Flagellar associated protein (CHLRE_12g487700v5) in Chlamydomonas reinhardtii

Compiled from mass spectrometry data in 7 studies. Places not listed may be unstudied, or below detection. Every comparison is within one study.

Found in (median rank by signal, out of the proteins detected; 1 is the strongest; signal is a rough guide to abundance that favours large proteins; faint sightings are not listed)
cultured cells	no. 1700 of 3200 (6 studies, 1000 to 2000)

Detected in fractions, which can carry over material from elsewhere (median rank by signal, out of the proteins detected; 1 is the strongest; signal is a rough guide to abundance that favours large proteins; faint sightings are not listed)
cultured cells, extracellular vesicles	no. 410 of 1400 (1 study)

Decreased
Chlamydomonas reinhardtii cells grown photoautotrophically in TP medium (strains CC-124, CC-125 and CC-4375 IFT46::YFP) | high light for 24 h vs normal light | 1.7-fold (n=12)